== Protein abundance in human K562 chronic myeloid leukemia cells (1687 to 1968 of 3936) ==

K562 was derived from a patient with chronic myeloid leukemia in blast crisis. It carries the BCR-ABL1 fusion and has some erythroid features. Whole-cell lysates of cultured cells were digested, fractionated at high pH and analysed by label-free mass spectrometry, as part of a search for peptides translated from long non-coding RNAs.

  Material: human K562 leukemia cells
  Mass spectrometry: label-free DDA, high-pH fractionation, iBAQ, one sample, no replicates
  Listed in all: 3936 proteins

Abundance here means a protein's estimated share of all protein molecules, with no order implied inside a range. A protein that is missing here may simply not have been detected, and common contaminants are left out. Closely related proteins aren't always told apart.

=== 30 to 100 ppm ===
symbol	protein id	name
AIP	O00170	AH receptor-interacting protein
AKAP17A	Q02040	A-kinase anchor protein 17A
AKR1C2	P52895	Aldo-keto reductase family 1 member C2
ALDH1B1	P30837	Aldehyde dehydrogenase X, mitochondrial
AP3M1	Q9Y2T2	AP-3 complex subunit mu-1
APEH	P13798	Acylamino-acid-releasing enzyme
ARID3B	Q8IVW6	AT-rich interactive domain-containing protein 3B
ARL3	P36405	ADP-ribosylation factor-like protein 3
ATG5	Q9H1Y0	Autophagy protein 5
C1orf52	Q8N6N3	UPF0690 protein C1orf52
CAVIN2	O95810	Caveolae-associated protein 2
CCDC6	Q16204	Coiled-coil domain-containing protein 6
CDC42EP4	Q9H3Q1	Cdc42 effector protein 4
CDK5RAP2	Q96SN8	CDK5 regulatory subunit-associated protein 2
COMMD6	Q7Z4G1	COMM domain-containing protein 6
DDX28	Q9NUL7	Probable ATP-dependent RNA helicase DDX28
EPS15	P42566	Epidermal growth factor receptor substrate 15
EXOC7	Q9UPT5	Exocyst complex component 7
FTL	P02792	Ferritin light chain
GFI1B/GFI1	Q5VTD9	Zinc finger protein Gfi-1b
GIGYF2	Q6Y7W6	GRB10-interacting GYF protein 2
GLRX	P35754	Glutaredoxin-1
GTF2H3	Q13889	General transcription factor IIH subunit 3
IKBKG	Q9Y6K9	NF-kappa-B essential modulator
KIF2A	O00139	Kinesin-like protein KIF2A
KTI12	Q96EK9	Protein KTI12 homolog
LAS1L	Q9Y4W2	Ribosomal biogenesis protein LAS1L
LIG3	P49916	DNA ligase 3
LTV1	Q96GA3	Protein LTV1 homolog
LUC7L2	A0A0A6YYJ8	Luc7-like protein
MBNL1	Q9NR56	Muscleblind-like protein 1
MMAB	Q96EY8	Corrinoid adenosyltransferase MMAB
MRPS18A	Q9NVS2	Large ribosomal subunit protein mL66
NCLN	Q969V3	BOS complex subunit NCLN
NELFB	Q8WX92	Negative elongation factor B
NIPSNAP2	O75323	Protein NipSnap homolog 2
NUDCD3	Q8IVD9	NudC domain-containing protein 3
NUP42	O15504	Nucleoporin NUP42
NUP98	P52948	Nuclear pore complex protein Nup98-Nup96
NUSAP1	Q9BXS6	Nucleolar and spindle-associated protein 1
OGDH	Q02218	2-oxoglutarate dehydrogenase complex component E1
PAF1	Q8N7H5	RNA polymerase II-associated factor 1 homolog
PAPSS1	O43252	Bifunctional 3'-phosphoadenosine 5'-phosphosulfate synthase 1
PAXBP1	Q9Y5B6	PAX3- and PAX7-binding protein 1
PDHX	O00330	Pyruvate dehydrogenase protein X component, mitochondrial
PDXP	Q96GD0	Chronophin
PEPD	P12955	Xaa-Pro dipeptidase
PLAA	Q9Y263	Phospholipase A-2-activating protein
PMS2P11	Q13670	Putative postmeiotic segregation increased 2-like protein 11
PPA2	Q9H2U2	Inorganic pyrophosphatase 2, mitochondrial
PPIE	Q9UNP9	Peptidyl-prolyl cis-trans isomerase E
PPP1R2B/PPP1R2	Q6NXS1	Protein phosphatase inhibitor 2 family member B
PPP4C	P60510	Serine/threonine-protein phosphatase 4 catalytic subunit
PPWD1	Q96BP3	Peptidylprolyl isomerase domain and WD repeat-containing protein 1
PRIM2	P49643	DNA primase large subunit
PRKAA1	Q13131	5'-AMP-activated protein kinase catalytic subunit alpha-1
PRKCB	P05771	Protein kinase C beta type
PRPF6	O94906	Pre-mRNA-processing factor 6
PRRC2C	Q9Y520	Protein PRRC2C
QRICH1	Q2TAL8	Transcriptional regulator QRICH1
RAB21	Q9UL25	Ras-related protein Rab-21
RBM42	Q9BTD8	RNA-binding protein 42
RBM6	P78332	RNA-binding protein 6
RIOX2	Q8IUF8	Ribosomal oxygenase 2
RNASEH2C	Q8TDP1	Ribonuclease H2 subunit C
RNF2	Q99496	E3 ubiquitin-protein ligase RING2
RPP40	O75818	Ribonuclease P protein subunit p40
SAE1	Q9UBE0	SUMO-activating enzyme subunit 1
SEPTIN8	Q92599	Septin-8
SH3BGRL3	Q9H299	SH3 domain-binding glutamic acid-rich-like protein 3
SLC3A2	P08195	Amino acid transporter heavy chain SLC3A2
SNRPB2	P08579	U2 small nuclear ribonucleoprotein B''
TRAF2	Q12933	TNF receptor-associated factor 2
TTC27	Q6P3X3	Tetratricopeptide repeat protein 27
TTC9C	Q8N5M4	Tetratricopeptide repeat protein 9C
TTK	P33981	Dual specificity protein kinase TTK
WDR46	O15213	WD repeat-containing protein 46
XPOT	O43592	Exportin-T

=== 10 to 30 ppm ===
symbol	accession	name
AAMDC	Q9H7C9	Mth938 domain-containing protein
ABCF3	Q9NUQ8	ATP-binding cassette sub-family F member 3
ADK	P55263	Adenosine kinase
AKR1A1	P14550	Aldo-keto reductase family 1 member A1
AMPD2	Q01433	AMP deaminase 2
ANK1	P16157	Ankyrin-1
AP1G1	O43747	AP-1 complex subunit gamma-1
AP3D1	O14617	AP-3 complex subunit delta-1
ARFIP1	P53367	Arfaptin-1
ARFIP2	P53365	Arfaptin-2
ARHGAP17	Q68EM7	Rho GTPase-activating protein 17
ARID1A	O14497	AT-rich interactive domain-containing protein 1A
ATP13A1	Q9HD20	Endoplasmic reticulum transmembrane helix translocase
ATP2A3	Q93084	Sarcoplasmic/endoplasmic reticulum calcium ATPase 3
AURKA	O14965	Aurora kinase A
B2M	P61769	Beta-2-microglobulin
BCAP31	P51572	B-cell receptor-associated protein 31
BCKDK	O14874	Branched-chain alpha-ketoacid dehydrogenase kinase
BMP2K	Q9NSY1	BMP-2-inducible protein kinase
BRD2	X5CF57	Bromodomain-containing protein 2
BRMS1	Q9HCU9	Breast cancer metastasis-suppressor 1
C8orf82	Q6P1X6	UPF0598 protein C8orf82
CAPN2	P17655	Calpain-2 catalytic subunit
CARM1	Q86X55	Histone-arginine methyltransferase CARM1
CARS1	P49589	Cysteine--tRNA ligase, cytoplasmic
CCNA2	P20248	Cyclin-A2
CCNT1	O60563	Cyclin-T1
CD2AP	Q9Y5K6	CD2-associated protein
CDC40	O60508	Pre-mRNA-processing factor 17
CINP	Q9BW66	Cyclin-dependent kinase 2-interacting protein
CPSF4	O95639	Cleavage and polyadenylation specificity factor subunit 4
CPT1A	P50416	Carnitine O-palmitoyltransferase 1, liver isoform
CSNK1A1/CSNK1A1L	P48729	Casein kinase I isoform alpha
CUL2	Q13617	Cullin-2
CUL4A	Q13619	Cullin-4A
CXXC1	Q9P0U4	CXXC-type zinc finger protein 1
DERA	Q9Y315	Deoxyribose-phosphate aldolase
DHRS4	Q9BTZ2	Dehydrogenase/reductase SDR family member 4
DHX16	O60231	Pre-mRNA-splicing factor ATP-dependent RNA helicase DHX16
DHX37	Q8IY37	Probable ATP-dependent RNA helicase DHX37
DIS3	Q9Y2L1	Exosome complex exonuclease RRP44
DNAAF5	Q86Y56	Dynein axonemal assembly factor 5
DNAJC11	Q9NVH1	DnaJ homolog subfamily C member 11
DSN1	Q9H410	Kinetochore-associated protein DSN1 homolog
DUS3L	Q96G46	tRNA-dihydrouridine(47) synthase [NAD(P)(+)]-like
DUSP12	Q9UNI6	Dual specificity protein phosphatase 12
EAPP	Q56P03	E2F-associated phosphoprotein
EDC4	Q6P2E9	Enhancer of mRNA-decapping protein 4
EEA1	Q15075	Early endosome antigen 1
EEFSEC	P57772	Selenocysteine-specific elongation factor
EIF2B5	Q13144	Translation initiation factor eIF2B subunit epsilon
ELP1	O95163	Elongator complex protein 1
EMC1	Q8N766	ER membrane protein complex subunit 1
EML4	Q9HC35	Echinoderm microtubule-associated protein-like 4
EPB41L5	Q9HCM4	Band 4.1-like protein 5
EPS15L1	Q9UBC2	Epidermal growth factor receptor substrate 15-like 1
EXOC5	O00471	Exocyst complex component 5
EXOC8	Q8IYI6	Exocyst complex component 8
FAHD2A/FAHD2B	Q96GK7	Oxaloacetate tautomerase FAHD2A, mitochondrial
FAM120A	Q9NZB2	Constitutive coactivator of PPAR-gamma-like protein 1
FLII	Q13045	Protein flightless-1 homolog
GIT1	Q9Y2X7	ARF GTPase-activating protein GIT1
GLUL	P15104	Glutamine synthetase
GNAQ	P50148	Guanine nucleotide-binding protein G(q) subunit alpha
GNB1L	Q9BYB4	Guanine nucleotide-binding protein subunit beta-like protein 1
GNL3L	Q9NVN8	Guanine nucleotide-binding protein-like 3-like protein
GOLGA2	Q08379	Golgin subfamily A member 2
GOLPH3L	Q9H4A5	Golgi phosphoprotein 3-like
GORASP2	Q9H8Y8	Golgi reassembly-stacking protein 2
HEATR1	B2RWN5	HEAT repeat-containing protein 1
HECTD1	Q9ULT8	E3 ubiquitin-protein ligase HECTD1
HOXB4	P17483	Homeobox protein Hox-B4
HSPBP1	Q9NZL4	Hsp70-binding protein 1
IFT25	Q9Y547	Intraflagellar transport protein 25 homolog
IPO8	O15397	Importin-8
IRF2BP2	Q7Z5L9	Interferon regulatory factor 2-binding protein 2
IRGQ	Q8WZA9	Immunity-related GTPase family Q protein
ITPA	Q9BY32	Inosine triphosphate pyrophosphatase
JMJD6	Q6NYC1	Bifunctional arginine demethylase and lysyl-hydroxylase JMJD6
KANSL3	Q9P2N6	KAT8 regulatory NSL complex subunit 3
KAT5	Q92993	Histone acetyltransferase KAT5
KIF22	Q14807	Kinesin-like protein KIF22
KIF4A	O95239	Chromosome-associated kinesin KIF4A
KLC4	Q9NSK0	Kinesin light chain 4
KRR1	Q13601	KRR1 small subunit processome component homolog
LEMD2	Q8NC56	LEM domain-containing protein 2
LETM1	O95202	Mitochondrial proton/calcium exchanger protein
LMO2	P25791	Rhombotin-2
LPCAT3	Q6P1A2	Lysophospholipid acyltransferase 5
LRRC57	Q8N9N7	Leucine-rich repeat-containing protein 57
LRRFIP1	Q32MZ4	Leucine-rich repeat flightless-interacting protein 1
MAP2K7	O14733	Dual specificity mitogen-activated protein kinase kinase 7
MARS2	Q96GW9	Methionine--tRNA ligase, mitochondrial
MCAT	Q8IVS2	Malonyl-CoA-acyl carrier protein transacylase, mitochondrial
MCMBP	Q9BTE3	Mini-chromosome maintenance complex-binding protein
METTL16	Q86W50	RNA N(6)-adenosine-methyltransferase METTL16
MICALL2	Q8IY33	MICAL-like protein 2
MITD1	Q8WV92	MIT domain-containing protein 1
MMS22L	Q6ZRQ5	Protein MMS22-like
MOGS	Q13724	Mannosyl-oligosaccharide glucosidase
MRE11	P49959	Double-strand break repair protein MRE11
MRPL28	Q13084	Large ribosomal subunit protein bL28m
MRPL9	Q9BYD2	Large ribosomal subunit protein bL9m
MRPS31	Q92665	Small ribosomal subunit protein mS31
MYADM	Q96S97	Myeloid-associated differentiation marker
NAE1	Q13564	NEDD8-activating enzyme E1 regulatory subunit
NCK1	P16333	SH2/SH3 adapter protein NCK1
NDUFS1	P28331	NADH-ubiquinone oxidoreductase 75 kDa subunit, mitochondrial
NIPSNAP3A	Q9UFN0	Protein NipSnap homolog 3A
NMRAL1	Q9HBL8	NmrA-like family domain-containing protein 1
NOC2L	Q9Y3T9	Nucleolar complex protein 2 homolog
NOC3L	Q8WTT2	Nucleolar complex protein 3 homolog
NSA2	O95478	Ribosome biogenesis protein NSA2 homolog
NT5C	Q8TCD5	5'(3')-deoxyribonucleotidase, cytosolic type
NT5DC1	Q5TFE4	5'-nucleotidase domain-containing protein 1
NUMB	P49757	Protein numb homolog
NUP160	Q12769	Nuclear pore complex protein Nup160
NUP88	Q99567	Nuclear pore complex protein Nup88
NXF1	Q9UBU9	Nuclear RNA export factor 1
OPA1	O60313	Dynamin-like GTPase OPA1, mitochondrial
PAAF1	Q9BRP4	Proteasomal ATPase-associated factor 1
PAXX	Q9BUH6	Protein PAXX
PCBD2	Q9H0N5	Pterin-4-alpha-carbinolamine dehydratase 2
PDLIM7	Q9NR12	PDZ and LIM domain protein 7
PELP1	Q8IZL8	Proline-, glutamic acid- and leucine-rich protein 1
PGM3	O95394	Phosphoacetylglucosamine mutase
PIGS	Q96S52	GPI-anchor transamidase component PIGS
PIGT	Q969N2	GPI-anchor transamidase component PIGT
PLBD2	Q8NHP8	Putative phospholipase B-like 2
PLOD1	Q02809	Procollagen-lysine,2-oxoglutarate 5-dioxygenase 1
POLA1	P09884	DNA polymerase alpha catalytic subunit
POLDIP3	Q9BY77	Polymerase delta-interacting protein 3
POLR2J	P52435	DNA-directed RNA polymerase II subunit RPB11-a
POLR3D	P05423	DNA-directed RNA polymerase III subunit RPC4
POU2F3/POU2F1	Q9UKI9	POU domain, class 2, transcription factor 3
PPP2R5E	Q16537	Serine/threonine-protein phosphatase 2A 56 kDa regulatory subunit epsilon isoform
PPT2	G8JLL2	Lysosomal thioesterase PPT2
PSMC4	P43686	26S proteasome regulatory subunit 6B
PUS7L	Q9H0K6	Pseudouridylate synthase PUS7L
RAB3GAP1	Q15042	Rab3 GTPase-activating protein catalytic subunit
RAB3GAP2	Q9H2M9	Rab3 GTPase-activating protein non-catalytic subunit
RAB9A/RAB9B	P51151	Ras-related protein Rab-9A
RAD50	Q92878	DNA repair protein RAD50
RAPGEF1	Q13905	Rap guanine nucleotide exchange factor 1
RBM5	P52756	RNA-binding protein 5
RNF214	Q8ND24	RING finger protein 214
RNF34	Q969K3	E3 ubiquitin-protein ligase RNF34
RRP8	O43159	Ribosomal RNA-processing protein 8
SACM1L	Q9NTJ5	Phosphatidylinositol-3-phosphatase SAC1
SAMHD1	Q9Y3Z3	Deoxynucleoside triphosphate triphosphohydrolase SAMHD1
SARAF	Q96BY9	Store-operated calcium entry-associated regulatory factor
SART3	Q15020	Spliceosome associated factor 3, U4/U6 recycling protein
SCAF4	O95104	SR-related and CTD-associated factor 4
SEC24C	P53992	Protein transport protein Sec24C
SEC31A	O94979	Protein transport protein Sec31A
SELENBP1	Q13228	Methanethiol oxidase
SEPHS1	P49903	Selenide, water dikinase 1
SEPTIN9	Q9UHD8	Septin-9
SKAP2	O75563	Src kinase-associated phosphoprotein 2
SLC25A17	O43808	Peroxisomal membrane protein PMP34
SLC38A5	Q8WUX1	Sodium-coupled neutral amino acid transporter 5
SLC7A1/SLC7A2	P30825	High affinity cationic amino acid transporter 1
SMARCAL1	Q9NZC9	SWI/SNF-related matrix-associated actin-dependent regulator of chromatin subfamily A-like protein 1
SMC1A	Q14683	Structural maintenance of chromosomes protein 1A
SMPD4	Q9NXE4	Sphingomyelin phosphodiesterase 4
SNX15	Q9NRS6	Sorting nexin-15
SNX17	Q15036	Sorting nexin-17
SPATS2L	Q9NUQ6	SPATS2-like protein
SQSTM1	Q13501	Sequestosome-1
SRBD1	Q8N5C6	S1 RNA-binding domain-containing protein 1
ST3GAL4	A0A7I2V4R4	CMP-N-acetylneuraminate-beta-galactosamide-alpha-2,3-sialyltransferase 4
STAU2	Q9NUL3	Double-stranded RNA-binding protein Staufen homolog 2
STK4	Q13043	Serine/threonine-protein kinase 4
STT3B	Q8TCJ2	Dolichyl-diphosphooligosaccharide--protein glycosyltransferase subunit STT3B
TAF15	Q92804	TATA-binding protein-associated factor 2N
TAF6	P49848	Transcription initiation factor TFIID subunit 6
TBC1D24	Q9ULP9	TBC1 domain family member 24
TBL1XR1	Q9BZK7	F-box-like/WD repeat-containing protein TBL1XR1
TEX30	Q5JUR7	Testis-expressed protein 30
TIMM10	P62072	Mitochondrial import inner membrane translocase subunit Tim10
TMED3	Q9Y3Q3	Transmembrane emp24 domain-containing protein 3
TNIP1	Q15025	TNFAIP3-interacting protein 1
TOR1B	O14657	Torsin-1B
TRMT1	Q9NXH9	tRNA (guanine(26)-N(2))-dimethyltransferase
TSR3	Q9UJK0	18S rRNA aminocarboxypropyltransferase
TWF2	Q6IBS0	Twinfilin-2
UBAP2	Q5T6F2	Ubiquitin-associated protein 2
UBE2O	Q9C0C9	(E3-independent) E2 ubiquitin-conjugating enzyme
UGGT1	Q9NYU2	UDP-glucose:glycoprotein glucosyltransferase 1
UPF3B	Q9BZI7	Regulator of nonsense transcripts 3B
USO1	O60763	General vesicular transport factor p115
USP15	Q9Y4E8	Ubiquitin carboxyl-terminal hydrolase 15
USP47	Q96K76	Ubiquitin carboxyl-terminal hydrolase 47
UTP4	Q969X6	U3 small nucleolar RNA-associated protein 4 homolog
VPS45	Q9NRW7	Vacuolar protein sorting-associated protein 45
WBP11	Q9Y2W2	WW domain-binding protein 11
WDFY4	Q6ZS81	WD repeat- and FYVE domain-containing protein 4
WDR26	Q9H7D7	WD repeat-containing protein 26
WDR43	Q15061	WD repeat-containing protein 43
WDR70	Q9NW82	WD repeat-containing protein 70
WDR75	Q8IWA0	WD repeat-containing protein 75
WDR82	Q6UXN9	WD repeat-containing protein 82
ZFR	Q96KR1	Zinc finger RNA-binding protein
ZNF574	Q6ZN55	Zinc finger protein 574